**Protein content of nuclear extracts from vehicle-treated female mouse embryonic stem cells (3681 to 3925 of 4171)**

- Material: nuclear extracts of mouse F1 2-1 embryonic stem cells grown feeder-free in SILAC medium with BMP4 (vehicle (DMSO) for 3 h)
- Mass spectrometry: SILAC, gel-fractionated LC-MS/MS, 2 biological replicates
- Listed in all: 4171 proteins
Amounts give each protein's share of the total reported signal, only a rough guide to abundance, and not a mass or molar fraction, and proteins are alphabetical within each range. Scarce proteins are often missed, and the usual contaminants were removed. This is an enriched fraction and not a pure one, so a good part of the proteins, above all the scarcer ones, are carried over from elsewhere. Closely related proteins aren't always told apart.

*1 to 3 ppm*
- Acp5 | known location: lysosome
- Actn3
- Actr6 | known location: cytoplasm and cytoskeleton
- Agl
- Aip | known location: cytoplasm
- Akap17b | known location: nucleus
- Amd1/Amd2
- Amph | known location: cytoplasmic vesicle and secretory vesicle
- Anapc16 | known location: cytoplasm and nucleus
- Ap1m1 | known location: Golgi and cytoplasmic vesicle
- Ap1s1 | known location: Golgi and cytoplasmic vesicle membrane
- Arfrp1 | known location: Golgi
- Arid1b | known location: nucleus
- Arid3a | known location: nucleus and cytoplasm
- Arid4b | known location: nucleus
- Armc10 | known location: endoplasmic reticulum and mitochondrion
- Armc6
- Armh3 | known location: Golgi and cytoplasm
- Asf1b | known location: nucleus and cytoplasm
- Atp13a1 | known location: endoplasmic reticulum
- Atxn2 | known location: cytoplasm
- Atxn3 | known location: nucleus and lysosome
- Bak1 | known location: mitochondrion
- Bud13 | known location: nucleus
- Capn1 | known location: cytoplasm and cell membrane
- Cbx7 | known location: nucleus and chromosome
- Cc2d1a | known location: cytoplasm and nucleus
- Ccdc6 | known location: cytoplasm and cytoskeleton
- Ccnt2 | known location: cytoplasm and perinuclear region
- Cenpm | known location: nucleus and cytoplasm
- Cenps | known location: nucleus and chromosome
- Cenpu | known location: cytoplasm and nucleus
- Chd3
- Chd6 | known location: nucleus and nucleoplasm
- Cisd1 | known location: mitochondrion
- Cmtr1 | known location: nucleus
- Cnn2
- Col6a1 | known location: secreted and extracellular space
- Commd2 | known location: cytoplasm
- Coq7 | known location: mitochondrion
- Cpped1 | known location: cytoplasm
- Ctsf | known location: lysosome
- Ctsz | known location: lysosome
- Cul7 | known location: cytoplasm and cytoskeleton
- Dbn1 | known location: cytoplasm and cell projection
- Dbr1 | known location: nucleus
- Dck | known location: nucleus
- Dclk2 | known location: cytoplasm and cytoskeleton
- Ddah1
- Decr2 | known location: peroxisome
- Def6 | known location: cytoplasm and cell membrane
- Desi1 | known location: cytoplasm and nucleus
- Dhx35
- Dlgap4 | known location: membrane
- Dmxl1
- Dna2 | known location: nucleus and mitochondrion
- Dolpp1 | known location: endoplasmic reticulum
- Dph6
- Dvl2 | known location: cell membrane and cytoplasm
- Eef1akmt1 | known location: cytoplasm
- Ehd3 | known location: recycling endosome membrane and cell membrane
- Eif1ad | known location: nucleus
- Eloa | known location: nucleus
- Elp5 | known location: nucleus and cytoplasm
- Emc3 | known location: endoplasmic reticulum
- Epb41l3 | known location: cytoplasm and cytoskeleton
- Epop | known location: nucleus and chromosome
- Ermp1 | known location: endoplasmic reticulum
- Ethe1 | known location: cytoplasm and nucleus
- Fblim1 | known location: cell junction and focal adhesion
- Firrm | known location: chromosome and centromere
- Fkbp15 | known location: cytoplasm and cell projection
- Foxk1 | known location: nucleus and cytoplasm
- Fxn | known location: mitochondrion and cytoplasm
- Ggct
- Gmds
- Golga2 | known location: Golgi and endoplasmic reticulum
- Gon4l | known location: nucleus
- Gosr2 | known location: Golgi and endoplasmic reticulum
- Gpkow | known location: nucleus
- Gyg1 | known location: cytoplasm and nucleus
- Haus8 | known location: cytoplasm and cytoskeleton
- Hif1an | known location: nucleus and cytoplasm
- Hira | known location: nucleus and pml body
- Hmox2 | known location: microsome membrane and endoplasmic reticulum
- Hsf2bp | known location: cytoplasm and chromosome
- Htatip2 | known location: cytoplasm
- Itch | known location: cell membrane and cytoplasm
- Ivns1abp | known location: cytoplasm and cytoskeleton
- Jam2 | known location: cell membrane and cell junction
- Kat5 | known location: nucleus and chromosome
- Katna1 | known location: cytoplasm and midbody
- Kbtbd8 | known location: cytoplasm and cytoskeleton
- Kdm2a | known location: nucleus and nucleoplasm
- Khdrbs3 | known location: nucleus
- Klc1 | known location: cell projection and growth cone
- Klhdc4
- Kras | known location: cell membrane and endomembrane system
- Kyat1 | known location: cytoplasm and cytosol
- Larp4b | known location: cytoplasm and cytosol
- Lrp1 | known location: cell membrane and membrane
- Lsm10 | known location: nucleus
- Lsm14a | known location: cytoplasm and p-body
- Lto1 | known location: nucleus
- Luzp1 | known location: cytoplasm and cytoskeleton
- Macroh2a1 | known location: nucleus and chromosome
- Maea | known location: cytoplasm and nucleus
- Map6 | known location: cytoplasm and cytoskeleton
- Mms22l | known location: nucleus and chromosome
- Mprip | known location: cytoplasm and cytoskeleton
- Mrps30 | known location: mitochondrion
- Mrps35 | known location: mitochondrion
- Msantd5f3
- Msi1 | known location: cytoplasm and nucleus
- Mtif2 | known location: mitochondrion
- Mtres1 | known location: mitochondrion
- Nadk2 | known location: mitochondrion
- Nes
- Nherf1 | known location: cytoplasm and apical cell membrane
- Nifk | known location: nucleus and nucleolus
- Nktr | known location: cell membrane
- Nme6
- Nrbp1 | known location: cytoplasm and cell cortex
- Ntaq1 | known location: cytoplasm and cytosol
- Nucb1 | known location: Golgi and cytoplasm
- Odc1
- Patl1 | known location: cytoplasm and p-body
- Pawr | known location: cytoplasm and nucleus
- Pbk
- Pctp | known location: cytoplasm
- Pdcl | known location: cell projection and cilium
- Pex5 | known location: cytoplasm and cytosol
- Phf10 | known location: nucleus
- Phf8 | known location: nucleus and nucleolus
- Phrf1
- Plscr1 | known location: cell membrane and nucleus
- Plxnb2 | known location: cell membrane
- Pofut2 | known location: endoplasmic reticulum and Golgi
- Polrmt | known location: mitochondrion
- Ppfibp1 | known location: cytoplasm and cell cortex
- Ppil2 | known location: nucleus
- Ppm1b | known location: cytoplasm and cytosol
- Ppp1r18 | known location: cytoplasm and cytoskeleton
- Prkar2b | known location: cytoplasm and cell membrane
- Ptms
- Ptpn11 | known location: cytoplasm
- Uncharacterized protein FLJ45252 homolog (Q6PIU9)
- Rab23 | known location: cell membrane and cytoplasm
- Ranbp17 | known location: cytoplasm and nucleus
- Rapgef2 | known location: cytoplasm and perinuclear region
- Raph1
- Rb1cc1 | known location: nucleus and cytoplasm
- Rbm15b | known location: nucleus and nucleoplasm
- Rcc1l | known location: mitochondrion
- Resf1 | known location: nucleus
- Ripor1 | known location: cytoplasm and Golgi
- Rprd1a | known location: nucleus
- Rptor | known location: cytoplasm and lysosome
- Rttn | known location: cytoplasm and cytoskeleton
- Sacm1l | known location: endoplasmic reticulum and Golgi
- Sacs | known location: cytoplasm
- Sbf1 | known location: cytoplasm and perinuclear region
- Sec61a2 | known location: endoplasmic reticulum
- Setd1b | known location: nucleus and chromosome
- Sh3gl2 | known location: cytoplasm and membrane
- Sin3b | known location: nucleus
- Six4 | known location: nucleus and cytoplasm
- Snap29 | known location: cytoplasm and Golgi
- Spats2 | known location: cytoplasm
- Spg11 | known location: cytoplasm and cytosol
- Spg21 | known location: cytoplasm
- Spindoc | known location: nucleus and chromosome
- Synj1 | known location: cytoplasm and perinuclear region
- Taf12 | known location: nucleus
- Tarbp2 | known location: cytoplasm and perinuclear region
- Tbc1d4 | known location: cytoplasm
- Tbx3 | known location: nucleus
- Tcf25 | known location: nucleus and cytoplasm
- Timm44 | known location: mitochondrion
- Timm50 | known location: mitochondrion
- Tm9sf3 | known location: membrane
- Tmx3 | known location: endoplasmic reticulum
- Tonsl | known location: nucleus and chromosome
- Trappc11 | known location: Golgi
- Triml2
- Trip11
- Trmt11 | known location: cytoplasm
- Ttl
- Unc119 | known location: cytoplasm and cytoskeleton
- Uqcc1 | known location: mitochondrion and cytoplasmic vesicle
- Uqcrc2 | known location: mitochondrion
- Uqcrfs1 | known location: mitochondrion
- Uri1 | known location: nucleus and cytoplasm
- Wdr4 | known location: nucleus and chromosome
- Wdr70
- Wiz | known location: nucleus
- Wrnip1 | known location: nucleus and cytoplasm
- Zfp217
- Zfyve26 | known location: cytoplasm and cytoskeleton
- Zic3 | known location: nucleus and cytoplasm
- Znf516 | known location: nucleus

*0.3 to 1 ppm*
- Aar2
- Acad9 | known location: mitochondrion
- Agps | known location: peroxisome
- Ahsa2
- Ascc1 | known location: nucleus
- Cabin1
- Camsap3 | known location: cytoplasm and cytoskeleton
- Casz1 | known location: nucleus
- Cdk5rap2 | known location: cytoplasm and cytoskeleton
- Cenpo | known location: nucleus and chromosome
- Clip1
- Dlg5 | known location: cell junction and cell membrane
- Dnmt3b | known location: nucleus
- Dpm3 | known location: endoplasmic reticulum
- Gpatch4
- Kif1a | known location: cytoplasm and cytoskeleton
- Kti12
- L3mbtl3 | known location: nucleus
- Map2k6 | known location: nucleus and cytoplasm
- Mastl | known location: cytoplasm and cytoskeleton
- Mob3a
- Mvk | known location: cytoplasm and peroxisome
- N4bp1 | known location: cytoplasm and cytosol
- Nagk
- Nck1 | known location: cytoplasm and endoplasmic reticulum
- Npat | known location: nucleus
- Nusap1 | known location: cytoplasm and nucleus
- Osbp | known location: cytoplasm and cytosol
- Osbpl9 | known location: late endosome membrane and Golgi
- Pld3 | known location: endoplasmic reticulum and lysosome
- Por | known location: endoplasmic reticulum
- Ptov1 | known location: cytoplasm and nucleus
- Ptrhd1
- Qtrt1 | known location: cytoplasm and mitochondrion
- Rab34 | known location: cytoplasm and Golgi
- Rad51c | known location: nucleus and cytoplasm
- Rcor1 | known location: nucleus
- Spice1 | known location: cytoplasm and cytoskeleton
- Stk38 | known location: nucleus and cytoplasm
- Thap11 | known location: nucleus and cytoplasm
- Tmem230 | known location: membrane and cytoplasmic vesicle
- Use1 | known location: endoplasmic reticulum
- Vipas39 | known location: cytoplasm and cytoplasmic vesicle
- Wee1 | known location: nucleus